# At3g08780 – AT3g08780/F17O14_25, Arabidopsis thaliana

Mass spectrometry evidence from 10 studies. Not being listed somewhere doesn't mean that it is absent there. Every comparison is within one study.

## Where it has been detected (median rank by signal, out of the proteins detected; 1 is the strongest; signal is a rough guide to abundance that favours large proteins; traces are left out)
- root [no. 2500 of 7100 (2 studies, 2300 to 2600)]
- whole plant [no. 3400 of 10000 (1 study)]
- seed [no. 3500 of 7800 (1 study)]
- leaf epidermis [no. 2400 of 3700 (1 study)]
- seedling [no. 3200 of 6300 (3 studies, 2800 to 4700)]

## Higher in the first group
- Arabidopsis thaliana plants; carbon starvation vs control with carbon, in atg5 knockout: 1.5× (n=4)
- Arabidopsis thaliana plants; nitrogen starvation vs control with nitrogen, in atg5 knockout: 1.6× (n=4)
- Arabidopsis thaliana plants; carbon starvation vs control with carbon, in atg7 knockout: 3.2× (n=4)
- Arabidopsis thaliana plants; carbon starvation vs control with carbon, in atg8 nine-gene mutant: 1.6× (n=4)

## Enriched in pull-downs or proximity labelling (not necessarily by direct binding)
- streptavidin pull-downs from biotin-treated 7-day-old Arabidopsis thaliana seedlings; GBPL3-TurboID-3HA pull-down vs wild-type control pull-down: quantified only in GBPL3 bait (n=2)